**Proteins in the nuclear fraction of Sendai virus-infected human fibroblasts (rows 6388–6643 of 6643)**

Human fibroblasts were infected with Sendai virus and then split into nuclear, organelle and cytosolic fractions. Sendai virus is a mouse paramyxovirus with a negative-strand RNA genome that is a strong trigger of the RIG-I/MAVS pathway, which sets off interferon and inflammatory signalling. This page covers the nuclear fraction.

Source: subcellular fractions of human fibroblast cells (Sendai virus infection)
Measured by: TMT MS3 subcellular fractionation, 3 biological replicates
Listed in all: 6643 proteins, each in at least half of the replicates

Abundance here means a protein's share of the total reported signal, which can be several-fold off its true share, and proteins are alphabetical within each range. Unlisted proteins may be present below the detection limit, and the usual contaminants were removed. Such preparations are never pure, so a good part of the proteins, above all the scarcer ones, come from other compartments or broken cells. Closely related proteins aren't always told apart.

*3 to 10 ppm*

| Symbol | Protein | Known location |
| --- | --- | --- |
| ABHD17B | Alpha/beta hydrolase domain-containing protein 17B | cell membrane and recycling endosome membrane |
| ADAM23 | Disintegrin and metalloproteinase domain-containing protein 23 | cell membrane and secreted |
| ADAT3 | Probable inactive tRNA-specific adenosine deaminase-like protein 3 |  |
| AGAP1 | Arf-GAP with GTPase, ANK repeat and PH domain-containing protein 1 | cytoplasm |
| AMD1 | S-adenosylmethionine decarboxylase proenzyme |  |
| ANAPC13 | Anaphase-promoting complex subunit 13 | nucleus |
| ANKRD13D | Ankyrin repeat domain-containing protein 13D | cell membrane and late endosome |
| ANKRD31 | Ankyrin repeat domain-containing protein 31 | nucleus and chromosome |
| ANKS3 | Ankyrin repeat and SAM domain-containing protein 3 | cell projection and cilium |
| ANXA3 | Annexin A3 |  |
| APOBEC3F | DNA dC->dU-editing enzyme APOBEC-3F | cytoplasm and p-body |
| APOBEC3G | DNA dC->dU-editing enzyme APOBEC-3G | cytoplasm and nucleus |
| ARHGEF10L | Rho guanine nucleotide exchange factor 10-like protein | cytoplasm |
| ARHGEF3 | Rho guanine nucleotide exchange factor 3 | cytoplasm |
| ARL2BP | ADP-ribosylation factor-like protein 2-binding protein | cytoplasm and mitochondrion |
| ARL8A | ADP-ribosylation factor-like protein 8A | late endosome membrane and lysosome |
| ATG14 | Beclin 1-associated autophagy-related key regulator | cytoplasm and endoplasmic reticulum |
| ATG2A | Autophagy-related protein 2 homolog A | preautophagosomal structure membrane and lipid droplet |
| B4GALT2 | Beta-1,4-galactosyltransferase 2 | Golgi |
| B4GALT3 | Beta-1,4-galactosyltransferase 3 | Golgi |
| BBS1 | BBSome complex member BBS1 | cell projection and cilium membrane |
| BBS4 | BBSome complex member BBS4 | cytoplasm and cytoskeleton |
| BLOC1S5 | Biogenesis of lysosome-related organelles complex 1 subunit 5 |  |
| BLTP3A | Bridge-like lipid transfer protein family member 3A | late endosome |
| BORCS7 | BLOC-1-related complex subunit 7 | lysosome |
| BTBD10 | BTB/POZ domain-containing protein 10 | nucleus and cytoplasm |
| BTRC | F-box/WD repeat-containing protein 1A | cytoplasm and nucleus |
| C1S | Complement C1s subcomponent | secreted and cell surface |
| C2CD3 | C2 domain-containing protein 3 | cytoplasm and cytoskeleton |
| C4orf46 | Renal cancer differentiation gene 1 protein | cytoplasm |
| CAMKK1 | Calcium/calmodulin-dependent protein kinase kinase 1 | cytoplasm and nucleus |
| CARNMT1 | Carnosine N-methyltransferase | cytoplasm and cytosol |
| CDAN1 | Codanin-1 | cytoplasm and nucleus |
| CDIPT | CDP-diacylglycerol--inositol 3-phosphatidyltransferase | endoplasmic reticulum and cell membrane |
| CDK14 | Cyclin-dependent kinase 14 | cell membrane and cytoplasm |
| CDKL5 | Cyclin-dependent kinase-like 5 | nucleus and cytoplasm |
| CEP162 | Centrosomal protein of 162 kDa | cytoplasm and cytoskeleton |
| CEP164 | Centrosomal protein of 164 kDa | cytoplasm and cytoskeleton |
| CFAP36 | Cilia- and flagella-associated protein 36 | nucleus and cytoplasm |
| CHAC2 | Glutathione-specific gamma-glutamylcyclotransferase 2 | cytoplasm and cytosol |
| CHN1 | N-chimaerin |  |
| CIAO2A | Cytosolic iron-sulfur assembly component 2A | cytoplasm |
| CIAO3 | Cytosolic iron-sulfur assembly component 3 |  |
| CRADD | Death domain-containing protein CRADD | cytoplasm and nucleus |
| CROCC2 | Ciliary rootlet coiled-coil protein 2 |  |
| CYB5R4 | Cytochrome b5 reductase 4 | endoplasmic reticulum |
| DEF6 | Differentially expressed in FDCP 6 homolog | cytoplasm and cell membrane |
| DENND2A | DENN domain-containing protein 2A | cytoplasm and cytoskeleton |
| DISC1 | Disrupted in schizophrenia 1 protein | cytoplasm and cytoskeleton |
| DNAL1 | Dynein axonemal light chain 1 | cytoplasm and cytoskeleton |
| DSTYK | Dual serine/threonine and tyrosine protein kinase | cytoplasm and cell membrane |
| DZIP1L | Cilium assembly protein DZIP1L | cytoplasm and cytoskeleton |
| EEF1AKMT2 | EEF1A lysine methyltransferase 2 | cytoplasm and nucleus |
| EEIG1 | Early estrogen-induced gene 1 protein | nucleus and cytoplasm |
| EFEMP1 | EGF-containing fibulin-like extracellular matrix protein 1 | secreted and extracellular space |
| ELP5 | Elongator complex protein 5 | nucleus and cytoplasm |
| ENOSF1 | Mitochondrial enolase superfamily member 1 | mitochondrion |
| EREG | Proepiregulin | secreted and extracellular space |
| F10 | Coagulation factor X | secreted |
| FADD | FAS-associated death domain protein | cytoplasm |
| FAM118A | Protein FAM118A | membrane |
| FAM167A | Protein FAM167A |  |
| FAM98C | Protein FAM98C |  |
| FANCL | E3 ubiquitin-protein ligase FANCL | cytoplasm and nucleus |
| FBXO42 | F-box only protein 42 |  |
| FHIP1B | FHF complex subunit HOOK-interacting protein 1B |  |
| FIRRM | FIGNL1-interacting regulator of recombination and mitosis | chromosome and centromere |
| FLCN | Folliculin | lysosome and cytoplasm |
| FNIP1 | Folliculin-interacting protein 1 | lysosome and cytoplasm |
| GAB1 | GRB2-associated-binding protein 1 |  |
| GAN | Gigaxonin | cytoplasm and cytoskeleton |
| GAS7 | Growth arrest-specific protein 7 | cytoplasm |
| GBP4 | Guanylate-binding protein 4 | Golgi and cytoplasm |
| GPN1 | GPN-loop GTPase 1 | cytoplasm and nucleus |
| GRPEL2 | GrpE protein homolog 2, mitochondrial | mitochondrion |
| GTF2A1 | Transcription initiation factor IIA subunit 1 | nucleus |
| HACE1 | E3 ubiquitin-protein ligase HACE1 | Golgi and cytoplasm |
| HDDC3 | Guanosine-3',5'-bis(diphosphate) 3'-pyrophosphohydrolase MESH1 |  |
| HGFAC | Hepatocyte growth factor activator serine protease | secreted |
| HSD3B7 | 3 beta-hydroxysteroid dehydrogenase type 7 | endoplasmic reticulum |
| IDS | Iduronate 2-sulfatase | lysosome |
| IFFO2 | Intermediate filament family orphan 2 |  |
| IGFN1 | Immunoglobulin-like and fibronectin type III domain-containing protein 1 | nucleus and cytoplasm |
| IL18 | Interleukin-18 | cytoplasm and cytosol |
| IP6K1 | Inositol hexakisphosphate kinase 1 | cytoplasm and nucleus |
| IRAK1 | Interleukin-1 receptor-associated kinase 1 | cytoplasm and nucleus |
| IRF3 | Interferon regulatory factor 3 | cytoplasm and nucleus |
| ISYNA1 | Inositol-3-phosphate synthase 1 | cytoplasm |
| ITGB1BP1 | Integrin beta-1-binding protein 1 | nucleus and cytoplasm |
| ITPKC | Inositol-trisphosphate 3-kinase C | nucleus and cytoplasm |
| JADE2 | E3 ubiquitin-protein ligase Jade-2 |  |
| KALRN | Kalirin | cytoplasm and cytoskeleton |
| KCTD17 | BTB/POZ domain-containing protein KCTD17 | cytoplasm |
| KLHDC10 | Kelch domain-containing protein 10 | nucleus and cytoplasm |
| KLHL20 | Kelch-like protein 20 | cytoplasm and perinuclear region |
| KLHL36 | Kelch-like protein 36 |  |
| KLHL42 | Kelch-like protein 42 | cytoplasm and cytoskeleton |
| KPTN | KICSTOR complex protein kaptin | lysosome and cell projection |
| LAPTM4A | Lysosomal-associated transmembrane protein 4A | endomembrane system |
| LRRC20 | Leucine-rich repeat-containing protein 20 |  |
| LTBP3 | Latent-transforming growth factor beta-binding protein 3 | secreted and extracellular space |
| LZTR1 | Leucine-zipper-like transcriptional regulator 1 | endomembrane system and recycling endosome |
| MANEA | Glycoprotein endo-alpha-1,2-mannosidase | Golgi |
| MAP2K7 | Dual specificity mitogen-activated protein kinase kinase 7 | nucleus and cytoplasm |
| MAP4K2 | Mitogen-activated protein kinase kinase kinase kinase 2 | cytoplasm and basolateral cell membrane |
| MAPKAPK3 | MAP kinase-activated protein kinase 3 | nucleus and cytoplasm |
| MAST3 | Microtubule-associated serine/threonine-protein kinase 3 | cytoplasm |
| MCRIP2 | MAPK regulated corepressor interacting protein 2 | cytoplasm and stress granule |
| MDK | Midkine | secreted |
| METTL2B | tRNA N(3)-cytidine methyltransferase METTL2B | cytoplasm |
| MEX3D | RNA-binding protein MEX3D | cytoplasm and nucleus |
| MFSD4B | Sodium-dependent glucose transporter 1 | apical cell membrane |
| MFSD6 | Major facilitator superfamily domain-containing protein 6 | membrane |
| MGAT4B | Alpha-1,3-mannosyl-glycoprotein 4-beta-N-acetylglucosaminyltransferase B | Golgi |
| MOB2 | MOB kinase activator 2 | nucleus and cytoplasm |
| MTMR3 | Phosphatidylinositol-3,5-bisphosphate 3-phosphatase MTMR3 | cytoplasm and cytosol |
| MYNN | Myoneurin | nucleus |
| N4BP2 | NEDD4-binding protein 2 | cytoplasm |
| NARF | Nuclear prelamin A recognition factor | nucleus |
| NDOR1 | NADPH-dependent diflavin oxidoreductase 1 | cytoplasm and perinuclear region |
| NEK3 | Serine/threonine-protein kinase Nek3 | cytoplasm and cell projection |
| NFATC1 | Nuclear factor of activated T-cells, cytoplasmic 1 | cytoplasm and nucleus |
| NFATC3 | Nuclear factor of activated T-cells, cytoplasmic 3 | cytoplasm and nucleus |
| NMRAL1 | NmrA-like family domain-containing protein 1 | cytoplasm and perinuclear region |
| NOMO1 | BOS complex subunit NOMO1 | endoplasmic reticulum |
| NRGN | Neurogranin |  |
| NUDT11 | Diphosphoinositol polyphosphate phosphohydrolase 3-beta | cytoplasm |
| NUDT4 | Diphosphoinositol polyphosphate phosphohydrolase 2 | cytoplasm |
| NYNRIN | Protein NYNRIN | membrane |
| OAS1 | 2'-5'-oligoadenylate synthase 1 | cytoplasm and mitochondrion |
| OIP5 | Protein Mis18-beta | nucleus and chromosome |
| PABIR1 | PPP2R1A-PPP2R2A-interacting phosphatase regulator 1 | nucleus and cytoplasm |
| PACC1 | Proton-activated chloride channel | cell membrane |
| PAIP2 | Polyadenylate-binding protein-interacting protein 2 | cytoplasm |
| PCDHGA4 | Protocadherin gamma-A4 | cell membrane |
| PDE8A | High affinity cAMP-specific and IBMX-insensitive 3',5'-cyclic phosphodiesterase 8A |  |
| PHETA2 | Sesquipedalian-2 | early endosome and recycling endosome |
| PLEKHA1 | Pleckstrin homology domain-containing family A member 1 | cytoplasm and cell membrane |
| POLH | DNA polymerase eta | nucleus |
| PPFIBP2 | Liprin-beta-2 |  |
| PPM1D | Protein phosphatase 1D | nucleus and cytoplasm |
| PPP1R3D | Protein phosphatase 1 regulatory subunit 3D |  |
| PPP2CA | Serine/threonine-protein phosphatase 2A catalytic subunit alpha isoform | cytoplasm and nucleus |
| PPP3R2 | Calcineurin subunit B type 2 | mitochondrion |
| PRG4 | Proteoglycan 4 | secreted |
| PRR5 | Proline-rich protein 5 |  |
| PRRT3 | Proline-rich transmembrane protein 3 | membrane |
| PRUNE1 | Exopolyphosphatase PRUNE1 | cytoplasm and nucleus |
| PTER | N-acetyltaurine hydrolase | cytoplasm and cytosol |
| R3HDM4 | R3H domain-containing protein 4 | nucleus |
| RABL2A | Rab-like protein 2A |  |
| RAD51B | DNA repair protein RAD51 homolog 2 | nucleus |
| RANGRF | Ran guanine nucleotide release factor | nucleus and cytoplasm |
| RASGRF2 | Ras-specific guanine nucleotide-releasing factor 2 | cytoplasm and cell membrane |
| RETREG2 | Reticulophagy regulator 2 | endoplasmic reticulum |
| RIC1 | Guanine nucleotide exchange factor subunit RIC1 | cytoplasm and cytosol |
| RIN3 | Ras and Rab interactor 3 | cytoplasm and cytoplasmic vesicle |
| RIPOR2 | Rho family-interacting cell polarization regulator 2 | cytoplasm and cytoskeleton |
| RIT1 | GTP-binding protein Rit1 | cell membrane |
| RNF146 | E3 ubiquitin-protein ligase RNF146 | cytoplasm and cytosol |
| RNF181 | E3 ubiquitin-protein ligase RNF181 |  |
| RNF41 | E3 ubiquitin-protein ligase NRDP1 |  |
| RNF7 | RING-box protein 2 | cytoplasm and nucleus |
| RPAIN | RPA-interacting protein | cytoplasm and nucleus |
| RWDD2B | RWD domain-containing protein 2B |  |
| S1PR3 | Sphingosine 1-phosphate receptor 3 | cell membrane |
| SEPHS2 | Selenide, water dikinase 2 |  |
| SEPSECS | O-phosphoseryl-tRNA(Sec) selenium transferase | cytoplasm |
| SERGEF | Secretion-regulating guanine nucleotide exchange factor | cytoplasm and nucleus |
| SERPINB9 | Serpin B9 | cytoplasm |
| SH3RF3 | E3 ubiquitin-protein ligase SH3RF3 |  |
| SIPA1L2 | Signal-induced proliferation-associated 1-like protein 2 |  |
| SIX5 | Homeobox protein SIX5 | cytoplasm and nucleus |
| SLC10A7 | Sodium/bile acid cotransporter 7 | cell membrane and endoplasmic reticulum |
| SLC25A25 | Mitochondrial adenyl nucleotide antiporter SLC25A25 | mitochondrion |
| SLC26A11 | Sodium-independent sulfate anion transporter | cell membrane and lysosome |
| SLC2A6 | Solute carrier family 2, facilitated glucose transporter member 6 | lysosome |
| SLFN14 | Protein SLFN14 | nucleus |
| SMPDL3A | Cyclic GMP-AMP phosphodiesterase SMPDL3A | secreted |
| SNX21 | Sorting nexin-21 | cytoplasmic vesicle membrane and early endosome membrane |
| SOCS2 | Suppressor of cytokine signaling 2 | cytoplasm |
| SPATA2 | Spermatogenesis-associated protein 2 | cytoplasm and nucleus |
| SRPX | Sushi repeat-containing protein SRPX | cell surface |
| STARD9 | StAR-related lipid transfer protein 9 | cytoplasm and cytoskeleton |
| SYNGAP1 | Ras/Rap GTPase-activating protein SynGAP |  |
| SYNGR1 | Synaptogyrin-1 | cytoplasmic vesicle and secretory vesicle |
| SYPL2 | Synaptophysin-like protein 2 | membrane |
| SZT2 | KICSTOR complex protein SZT2 | lysosome and peroxisome |
| TARS3 | Threonine--tRNA ligase 2, cytoplasmic | cytoplasm and nucleus |
| TBC1D12 | TBC1 domain family member 12 | endosome |
| TBC1D8 | TBC1 domain family member 8 |  |
| TFR2 | Transferrin receptor protein 2 | cell membrane and cytoplasm |
| THBS3 | Thrombospondin-3 |  |
| THTPA | Thiamine-triphosphatase | cytoplasm |
| TMEM161A | Transmembrane protein 161A | membrane |
| TMEM50A | Transmembrane protein 50A | membrane |
| TMEM63A | Mechanosensitive cation channel TMEM63A | lysosome and early endosome membrane |
| TMPPE | Transmembrane protein with metallophosphoesterase domain | membrane |
| TNFRSF10D | Tumor necrosis factor receptor superfamily member 10D | membrane |
| TNFRSF19 | Tumor necrosis factor receptor superfamily member 19 | membrane |
| TPD52 | Tumor protein D52 |  |
| TPPP | Tubulin polymerization-promoting protein | Golgi and cytoplasm |
| TRAPPC1 | Trafficking protein particle complex subunit 1 | Golgi and endoplasmic reticulum |
| TRIM14 | Tripartite motif-containing protein 14 | mitochondrion and cytoplasmic vesicle |
| TSPAN3 | Tetraspanin-3 | membrane |
| TSPAN6 | Tetraspanin-6 | membrane |
| TTC39B | Tetratricopeptide repeat protein 39B |  |
| TUBE1 | Tubulin epsilon chain | cytoplasm and cytoskeleton |
| TVP23C | Golgi apparatus membrane protein TVP23 homolog C | membrane |
| TXNRD3 | Thioredoxin reductase 3 | cytoplasm and nucleus |
| TYW3 | tRNA wybutosine-synthesizing protein 3 homolog |  |
| ULK1 | Serine/threonine-protein kinase ULK1 | cytoplasm and cytosol |
| UNKL | Putative E3 ubiquitin-protein ligase UNKL | cytoplasm and nucleus |
| USP18 | Ubl carboxyl-terminal hydrolase 18 | cytoplasm and nucleus |
| USP37 | Ubiquitin carboxyl-terminal hydrolase 37 | nucleus and chromosome |
| USP38 | Ubiquitin carboxyl-terminal hydrolase 38 | cytoplasm and nucleus |
| USP40 | Ubiquitin carboxyl-terminal hydrolase 40 |  |
| VCAN | Versican core protein | secreted and extracellular space |
| VSIR | V-type immunoglobulin domain-containing suppressor of T-cell activation | cell membrane |
| WTIP | Wilms tumor protein 1-interacting protein | cell junction and adherens junction |
| YAF2 | YY1-associated factor 2 | nucleus |
| ZBED1 | E3 SUMO-protein ligase ZBED1 | nucleus and pml body |
| ZBTB47 | Zinc finger and BTB domain-containing protein 47 | nucleus |
| ZCCHC2 | Zinc finger CCHC domain-containing protein 2 |  |
| ZFAND2B | AN1-type zinc finger protein 2B | endoplasmic reticulum |
| ZFTA | Zinc finger translocation-associated protein |  |
| ZMAT5 | Zinc finger matrin-type protein 5 | nucleus |
| ZNF33A | Zinc finger protein 33A | nucleus |
| ZNRF2 | E3 ubiquitin-protein ligase ZNRF2 | endosome membrane and lysosome |

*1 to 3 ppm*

| Gene name | Protein name | Known location |
| --- | --- | --- |
| ARHGAP32 | Rho GTPase-activating protein 32 | postsynaptic density and cell projection |
| CASKIN1 | Caskin-1 | cytoplasm |
| CDKN3 | Cyclin-dependent kinase inhibitor 3 | cytoplasm and perinuclear region |
| CHSY3 | Chondroitin sulfate synthase 3 | Golgi |
| DGKQ | Diacylglycerol kinase theta | cytoplasm and cytosol |
| DNAJC24 | DnaJ homolog subfamily C member 24 | cytoplasm and cytoskeleton |
| EVA1A | Protein eva-1 homolog A | endoplasmic reticulum and lysosome |
| FBXW5 | F-box/WD repeat-containing protein 5 | cytoplasm |
| GZF1 | GDNF-inducible zinc finger protein 1 | cytoplasm and nucleus |
| HECW1 | E3 ubiquitin-protein ligase HECW1 | cytoplasm |
| MTF1 | Metal regulatory transcription factor 1 | nucleus and cytoplasm |
| NAAA | N-acylethanolamine-hydrolyzing acid amidase | lysosome and membrane |
| NCAM2 | Neural cell adhesion molecule 2 | cell membrane |
| OPLAH | 5-oxoprolinase | cytoplasm and cytosol |
| OTUD1 | OTU domain-containing protein 1 |  |
| PSMG4 | Proteasome assembly chaperone 4 |  |
| PTPN18 | Tyrosine-protein phosphatase non-receptor type 18 | nucleus and cytoplasm |
| QNG1 | Queuosine 5'-phosphate N-glycosylase/hydrolase |  |
| RCAN3 | Calcipressin-3 |  |
| RGP1 | RAB6A-GEF complex partner protein 2 | cytoplasm and cytosol |
| RNF19B | E3 ubiquitin-protein ligase RNF19B | cytoplasmic granule membrane and endoplasmic reticulum |
| SEMA5B | Semaphorin-5B | membrane |
| SPIN4 | Spindlin-4 | cytoplasm and nucleus |
| TAB3 | TGF-beta-activated kinase 1 and MAP3K7-binding protein 3 |  |
| TSEN15 | tRNA-splicing endonuclease subunit Sen15 | nucleus and nucleolus |
| UBE2E2 | Ubiquitin-conjugating enzyme E2 E2 |  |
| WASH6P | WAS protein family homolog 6 | early endosome membrane and recycling endosome membrane |